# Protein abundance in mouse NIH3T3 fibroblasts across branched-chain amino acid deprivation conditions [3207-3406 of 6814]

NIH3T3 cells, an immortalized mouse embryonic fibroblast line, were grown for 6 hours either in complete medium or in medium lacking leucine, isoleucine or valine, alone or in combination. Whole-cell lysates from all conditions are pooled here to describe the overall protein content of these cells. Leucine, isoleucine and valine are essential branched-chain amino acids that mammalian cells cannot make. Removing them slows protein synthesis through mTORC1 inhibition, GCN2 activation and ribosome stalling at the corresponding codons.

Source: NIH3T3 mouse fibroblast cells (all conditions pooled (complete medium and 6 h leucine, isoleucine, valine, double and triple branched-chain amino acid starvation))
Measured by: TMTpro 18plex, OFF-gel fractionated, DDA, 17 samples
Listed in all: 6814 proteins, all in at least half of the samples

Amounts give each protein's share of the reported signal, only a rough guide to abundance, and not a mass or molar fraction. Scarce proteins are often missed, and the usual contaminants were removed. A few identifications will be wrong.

DNA-directed RNA polymerase, mitochondrial (Polrmt) [Q8BKF1]: 34 ppm; Tax1-binding protein 3 (Tax1bp3) [Q9DBG9]: 34 ppm; RB1-inducible coiled-coil protein 1 (Rb1cc1) [Q9ESK9]: 34 ppm; Magnesium-dependent phosphatase 1 (Mdp1) [Q9D967]: 34 ppm; Dynein axonemal assembly factor 10 (Dnaaf10) [Q8BGF3]: 34 ppm; GTPase Era, mitochondrial (Eral1) [Q9CZU4]: 34 ppm; Integrator complex subunit 6 (Ints6) [Q6PCM2]: 34 ppm; N-alpha-acetyltransferase 20 (Naa20) [P61600]: 34 ppm; Aldehyde dehydrogenase, dimeric NADP-preferring (Aldh3a1) [P47739]: 34 ppm; Zinc finger protein ubi-d4 (Dpf2) [D3Z5N6]: 34 ppm; Mitochondrial antiviral-signaling protein (Mavs) [Q8VCF0]: 34 ppm; Large ribosomal subunit protein uL10m (Mrpl10) [Q3TBW2]: 34 ppm; Small ribosomal subunit protein uS11m (Mrps11) [Q9DCA2]: 34 ppm; Transcription termination factor 2 (Ttf2) [Q5NC05]: 34 ppm; SLAIN motif-containing protein 2 (Slain2) [Q8CI08]: 34 ppm; Anaphase-promoting complex subunit 4 (Anapc4) [Q91W96]: 34 ppm; MOB kinase activator 2 (Mob2) [A0A1B0GR18]: 34 ppm.
Alpha-1,3/1,6-mannosyltransferase ALG2 (Alg2) [Q9DBE8]: 34 ppm; Cysteine protease ATG4B (Atg4b) [Q8BGE6]: 34 ppm; Serum response factor-binding protein 1 (Srfbp1) [Q9CZ91]: 34 ppm; Interferon-activable protein 202 (Ifi202) [Q9R002]: 34 ppm; Exosome complex exonuclease RRP42 (Exosc7) [Q9D0M0]: 34 ppm; Coiled-coil domain-containing protein 134 (Ccdc134) [Q8C7V8]: 34 ppm; Cytosolic Fe-S cluster assembly factor NUBP1 (Nubp1) [Q9R060]: 34 ppm; Mitogen-activated protein kinase kinase kinase 4 (Map3k4) [O08648]: 34 ppm; Trafficking protein particle complex 8 (Trappc8) [A0A286YCX6]: 34 ppm; U3 small nucleolar ribonucleoprotein protein IMP4 (Imp4) [Q8VHZ7]: 34 ppm; Growth arrest-specific protein 7 (Gas7) [F6QB26]: 34 ppm; Actin-related protein 2/3 complex subunit 5-like protein (Arpc5l) [Q9D898]: 34 ppm; Lethal(2) giant larvae protein homolog 1 (Llgl1) [Q80Y17]: 34 ppm; RNA-binding motif, single-stranded-interacting protein 2 (Rbms2) [Q8VC70]: 34 ppm; Serine/threonine-protein kinase 38 (Stk38) [Q91VJ4]: 34 ppm; Alpha-aminoadipic semialdehyde dehydrogenase (Aldh7a1) [Q9DBF1]: 34 ppm; Integrator complex subunit 7 (Ints7) [Q7TQK1]: 33 ppm.
Metal-response element-binding transcription factor 2 (Mtf2) [Q02395]: 33 ppm; Lysine-specific demethylase 2A (Kdm2a) [F6YRW4]: 33 ppm; Ras-related protein Rab-7b (Rab7b) [Q8VEA8]: 33 ppm; RNA polymerase I-specific transcription initiation factor RRN3 (Rrn3) [B2RS91]: 33 ppm; Ubiquitin carboxyl-terminal hydrolase 48 (Usp48) [Q3V0C5]: 33 ppm; NFU1 iron-sulfur cluster scaffold homolog, mitochondrial (Nfu1) [Q9QZ23]: 33 ppm; Medium-chain acyl-CoA ligase ACSF2, mitochondrial (Acsf2) [Q8VCW8]: 33 ppm; Tetratricopeptide repeat protein 17 (Ttc17) [E9PVB5]: 33 ppm; Proline-rich AKT1 substrate 1 (Akt1s1) [Q9D1F4]: 33 ppm; Proton-transporting V-type ATPase complex assembly regulator TMEM9 (Tmem9) [Q9CR23]: 33 ppm; CST complex subunit STN1 (Stn1) [Q3UXU8]: 33 ppm; Origin recognition complex subunit 1 (Orc1) [Q9Z1N2]: 33 ppm; Anoctamin-10 (Ano10) [Q8BH79]: 33 ppm; Vacuolar protein sorting-associated protein 33A (Vps33a) [Q9D2N9]: 33 ppm; Ran-binding protein 9 (Ranbp9) [P69566]: 33 ppm; cAMP-dependent protein kinase catalytic subunit beta (Prkacb) [P68181]: 33 ppm; ARF GTPase-activating protein GIT1 (Git1) [Q5F258]: 33 ppm.
LanC-like protein 2 (Lancl2) [F6RJV6]: 33 ppm; Phosphomannomutase 1 (Pmm1) [O35621]: 33 ppm; Testis-expressed protein 30 (Tex30) [Q3TUU5]: 33 ppm; Ankyrin repeat and SOCS box protein 6 (Asb6) [Q91ZU1]: 33 ppm; Cell cycle and apoptosis regulator protein 2 (Ccar2) [Q8VDP4]: 33 ppm; 7-dehydrocholesterol reductase (Dhcr7) [A0A140LIT2]: 33 ppm; Small ribosomal subunit protein mS33 (Mrps33) [Q9D2R8]: 33 ppm; Glycogen synthase kinase-3 beta (Gsk3b) [E9QAQ5]: 33 ppm; NF-kappa-B-repressing factor (Nkrf) [Q8BY02]: 33 ppm; Acyl-CoA-binding domain-containing protein 6 (Acbd6) [Q9D061]: 33 ppm; NADH dehydrogenase [ubiquinone] 1 alpha subcomplex subunit 2 (Ndufa2) [Q9CQ75]: 33 ppm; Mechanosensitive cation channel TMEM63A (Tmem63a) [Q91YT8]: 33 ppm; Death-associated protein kinase 3 (Dapk3) [O54784]: 33 ppm; WD repeat-containing protein 11 (Wdr11) [G5E8J3]: 33 ppm; Smad nuclear-interacting protein 1 (Snip1) [Q8BIZ6]: 33 ppm; Heat shock factor-binding protein 1 (Hsbp1) [Q9CQZ1]: 33 ppm; Required for excision 1-B domain-containing protein (Rex1bd) [Q9CYZ6]: 33 ppm.
Vacuolar fusion protein CCZ1 homolog (Ccz1) [Q8C1Y8]: 33 ppm; DNA-directed RNA polymerase III subunit RPC2 (Polr3b) [P59470]: 33 ppm; Eukaryotic translation initiation factor 4 gamma 3 (Eif4g3) [A2AMI2]: 33 ppm; THO complex subunit 5 homolog (Thoc5) [Q8BKT7]: 33 ppm; Glutathione S-transferase LANCL1 (Lancl1) [O89112]: 33 ppm; Dipeptidyl peptidase 9 (Dpp9) [Q8BVG4]: 33 ppm; Serine incorporator 3 (Serinc3) [Q9QZI9]: 33 ppm; Prolyl endopeptidase-like (Prepl) [Q8C167]: 33 ppm; Trafficking protein particle complex subunit 12 (Trappc12) [Q8K2L8]: 33 ppm; Translation initiation factor eIF2 assembly protein (Cdc123) [Q8CII2]: 32 ppm; NADH dehydrogenase [ubiquinone] 1 alpha subcomplex subunit 6 (Ndufa6) [Q9CQZ5]: 32 ppm; Beta-2-microglobulin (B2m) [P01887]: 32 ppm; Heparan-alpha-glucosaminide N-acetyltransferase (Hgsnat) [Q3UDW8]: 32 ppm; Nucleoporin NDC1 (Ndc1) [Q8VCB1]: 32 ppm; CDKN2A-interacting protein (Cdkn2aip) [Q8BI72]: 32 ppm; Ubiquitin carboxyl-terminal hydrolase 34 (Usp34) [Q6ZQ93]: 32 ppm; Calcium-transporting ATPase (Atp2c1) [Q3UZR5]: 32 ppm.
Bifunctional coenzyme A synthase (Coasy) [Q9DBL7]: 32 ppm; Glycerol-3-phosphate acyltransferase 4 (Gpat4) [Q8K2C8]: 32 ppm; Heme A synthase COX15 (Cox15) [Q8BJ03]: 32 ppm; Zinc-regulated GTPase metalloprotein activator 1 (Zng1) [Q8VEH6]: 32 ppm; Ubiquitin carboxyl-terminal hydrolase 36 (Usp36) [B1AQJ2]: 32 ppm; FUN14 domain-containing protein 2 (Fundc2) [Q9D6K8]: 32 ppm; Saccharopine dehydrogenase-like oxidoreductase (Sccpdh) [Q8R127]: 32 ppm; Protein AAR2 homolog (Aar2) [Q9D2V5]: 32 ppm; Gamma-glutamylcyclotransferase (Ggct) [Q9D7X8]: 32 ppm; Rho GTPase-activating protein 22 (Arhgap22) [Q8BL80]: 32 ppm; Anion exchange protein (Slc4a2) [A0A0R4J101]: 32 ppm; Zinc finger CCCH domain-containing protein 4 (Zc3h4) [A0A1B0GRU3]: 32 ppm; Myelin protein zero-like protein 1 (Mpzl1) [Q3TEW6]: 32 ppm; Mediator of RNA polymerase II transcription subunit 12 (Med12) [A2AGH8]: 32 ppm; Chromosome alignment-maintaining phosphoprotein 1 (Champ1) [Q8K327]: 32 ppm; Charged multivesicular body protein 1B2 (Chmp1b2) [Q9CQD4]: 32 ppm; All trans-polyprenyl-diphosphate synthase PDSS2 (Pdss2) [Q33DR3]: 32 ppm.
Inositol 1,4,5-trisphosphate-gated calcium channel ITPR1 (Itpr1) [P11881]: 32 ppm; Signal peptidase complex catalytic subunit SEC11 (Sec11c) [D3Z5H3]: 32 ppm; Small EDRK-rich factor 2 (Serf2) [P84102]: 32 ppm; Putative sodium-coupled neutral amino acid transporter 10 (Slc38a10) [J3QNE8]: 32 ppm; Zinc finger protein 109 (Zfp109) [Q9R166]: 32 ppm; Homeobox protein Rhox5 (Rhox5) [P52651]: 32 ppm; Germinal-center associated nuclear protein (Mcm3ap) [Q9WUU9]: 32 ppm; Mitochondrial glutamate carrier 1 (Slc25a22) [E9Q6M6]: 32 ppm; Histone acetyltransferase (Kat6a) [A0A5F8MPX1]: 32 ppm; Formin-like protein 2 (Fmnl2) [F8VPR2]: 32 ppm; Zinc finger protein 260 (Znf260) [Q62513]: 32 ppm; Putative E3 ubiquitin-protein ligase UBR7 (Ubr7) [Q8BU04]: 32 ppm; Integral membrane protein 2B (Itm2b) [O89051]: 32 ppm; Ankyrin repeat and IBR domain-containing protein 1 (Ankib1) [Q6ZPS6]: 32 ppm; Mitogen-activated protein kinase kinase kinase 20 (Map3k20) [Q9ESL4]: 32 ppm; Tyrosine-protein kinase Fer (Fer) [P70451]: 32 ppm; Malignant T-cell-amplified sequence 1 (Mcts1) [Q9DB27]: 32 ppm.
Serine/threonine-protein kinase Nek9 (Nek9) [Q8K1R7]: 32 ppm; thioredoxin-disulfide reductase (Txnrd2) [A0A0M3HEQ0]: 32 ppm; Mitotic checkpoint serine/threonine-protein kinase BUB1 beta (Bub1b) [Q9Z1S0]: 32 ppm; 2-oxoisovalerate dehydrogenase subunit alpha (Bckdha) [Q3U3J1]: 31 ppm; Zinc finger protein 593 (Znf593) [Q9DB42]: 31 ppm; Recombining-binding protein suppressor of hairless (Rbpj) [E9Q7W0]: 31 ppm; 5'-nucleotidase domain-containing 2 (Nt5dc2) [A0A2I3BQR1]: 31 ppm; Disco-interacting protein 2 homolog B (Dip2b) [Q3UH60]: 31 ppm; Long-chain fatty acid transport protein 4 (Slc27a4) [Q91VE0]: 31 ppm; IkappaB kinase (Chuk) [E9Q605]: 31 ppm; Protein virilizer homolog (Virma) [A2AIV2]: 31 ppm; PDZ domain-containing protein GIPC1 (Gipc1) [Q9Z0G0]: 31 ppm; Very-long-chain (3R)-3-hydroxyacyl-CoA dehydratase 3 (Hacd3) [Q8K2C9]: 31 ppm; Histone PARylation factor 1 (Hpf1) [Q8CFE2]: 31 ppm; Thioredoxin-like protein 4A (Txnl4a) [P83877]: 31 ppm; 5'-nucleotidase domain-containing protein 1 (Nt5dc1) [Q8C5P5]: 31 ppm; RNA demethylase ALKBH5 (Alkbh5) [Q3TSG4]: 31 ppm.
Protein KTI12 homolog (Kti12) [Q9D1R2]: 31 ppm; Ubiquinol-cytochrome-c reductase complex assembly factor 2 (Uqcc2) [D3Z4C9]: 31 ppm; Periphilin-1 (Pphln1) [Q8K2H1]: 31 ppm; Calmodulin-regulated spectrin-associated protein 1 (Camsap1) [A0A0A0MQE5]: 31 ppm; 1,4-alpha-glucan-branching enzyme (Gbe1) [Q9D6Y9]: 31 ppm; DNA helicase B (Helb) [Q6NVF4]: 31 ppm; Protein misato homolog 1 (Msto1) [Q2YDW2]: 31 ppm; Capping protein-inhibiting regulator of actin dynamics (Cracd) [Q5PR69]: 31 ppm; Protein FAM133B (Fam133b) [A0A0G2JF33]: 31 ppm; Zinc finger protein 462 (Znf462) [B1AWL2]: 31 ppm; Phosphoserine phosphatase (Psph) [Q99LS3]: 31 ppm; Transmembrane emp24 domain-containing protein 1 (Tmed1) [Q3V009]: 31 ppm; F-box only protein 38 (Fbxo38) [Q8BMI0]: 31 ppm; Spliceosome-associated protein CWC27 homolog (Cwc27) [Q3TKY6]: 31 ppm; Sec1 family domain-containing protein 2 (Scfd2) [Q8BTY8]: 31 ppm; Deubiquitinase OTUD6B (Otud6b) [Q8K2H2]: 31 ppm; Endoplasmic reticulum protein SC65 (P3h4) [Q8K2B0]: 31 ppm.
Renin receptor (Atp6ap2) [Q9CYN9]: 31 ppm; Heterogeneous nuclear ribonucleoprotein H3 (Hnrnph3) [D3Z3N4]: 31 ppm; Translocating chain-associated membrane protein 1 (Tram1) [Q91V04]: 31 ppm; Zinc finger CCCH domain-containing protein 14 (Zc3h14) [Q8BJ05]: 31 ppm; ADP-ribosylation factor-like protein 6 (Arl6) [O88848]: 31 ppm; Mapk-regulated corepressor-interacting protein 1 (Mcrip1) [Q3UGS4]: 31 ppm; Probable glutathione peroxidase 8 (Gpx8) [Q9D7B7]: 31 ppm; Signal peptidase complex subunit 1 (Spcs1) [A0A2I3BRW0]: 31 ppm; ATP-dependent DNA helicase DDX31 (Ddx31) [Q6NZQ2]: 31 ppm; Arf-GAP with coiled-coil, ANK repeat and PH domain-containing protein (Acap2) [A0A338P6P6]: 31 ppm; Small nuclear ribonucleoprotein G (Snrpg) [P62309]: 31 ppm; Allograft inflammatory factor 1-like (Aif1l) [A0A0A6YWH2]: 31 ppm; Probable UDP-sugar transporter protein SLC35A4 (Slc35a4) [A0A087WQH8]: 30 ppm; GTPase HRas (Hras) [Q61411]: 30 ppm; Xaa-Pro aminopeptidase 3 (Xpnpep3) [B7ZMP1]: 30 ppm; Phosphomevalonate kinase (Pmvk) [D3YXP6]: 30 ppm; PIN2/TERF1-interacting telomerase inhibitor 1 (Pinx1) [Q9CZX5]: 30 ppm.
E3 ubiquitin-protein ligase UBR1 (Ubr1) [O70481]: 30 ppm; Hsp90 co-chaperone Cdc37-like 1 (Cdc37l1) [Q9CZP7]: 30 ppm; Coiled-coil domain-containing protein 12 (Ccdc12) [Q8R344]: 30 ppm; Disks large-associated protein 4 (Dlgap4) [B1AZP2]: 30 ppm; DDRGK domain-containing protein 1 (Ddrgk1) [Q80WW9]: 30 ppm; Small ribosomal subunit protein uS2m (Mrps2) [Q924T2]: 30 ppm; Ankyrin repeat and KH domain-containing 1 (Ankhd1) [E9Q1M6]: 30 ppm; Mannose-1-phosphate guanylyltransferase catalytic subunit beta (Gmppb) [Q8BTZ7]: 30 ppm; Cystatin-C (Cst3) [P21460]: 30 ppm; Carnosine N-methyltransferase (Carnmt1) [Q80UY1]: 30 ppm; Caspase-7 (Casp7) [P97864]: 30 ppm; Transformer-2 protein homolog alpha (Tra2a) [E9QP00]: 30 ppm; Galectin (Lgals8) [A8DIL0]: 30 ppm; Arginyl-tRNA--protein transferase 1 (Ate1) [J3QNU1]: 30 ppm; Testis-expressed protein 264 homolog (Tex264) [E9Q137]: 30 ppm; Zinc finger, MYND-type-containing 8 (Zmynd8) [A2A484]: 30 ppm; SHC-transforming protein 1 (Shc1) [P98083]: 30 ppm.
Histone-lysine N-methyltransferase SETD1A (Setd1a) [E9PYH6]: 30 ppm; SCY1-like protein 2 (Scyl2) [Q8CFE4]: 30 ppm; Thioredoxin reductase 3 (Txnrd3) [Q99MD6]: 30 ppm; M-phase phosphoprotein 8 (Mphosph8) [Q3TYA6]: 30 ppm; NF-kappa-B essential modulator (Ikbkg) [E9Q2Y3]: 30 ppm; Tetraspanin-11 (Tspan11) [Q9D1D1]: 30 ppm; von Willebrand factor A domain-containing protein 8 (Vwa8) [Q8CC88]: 30 ppm; dynamin GTPase (Dnm3) [E9QLL2]: 30 ppm; CDGSH iron-sulfur domain-containing protein 3, mitochondrial (Cisd3) [Z4YKM2]: 30 ppm; Lipoyl synthase, mitochondrial (Lias) [Q99M04]: 30 ppm; Ankyrin-3 (Ank3) [G5E8K5]: 30 ppm; Ankyrin repeat and MYND domain-containing protein 2 (Ankmy2) [Q3TPE9]: 30 ppm; Thyroid transcription factor 1-associated protein 26 (Ccdc59) [Q8R2N0]: 30 ppm.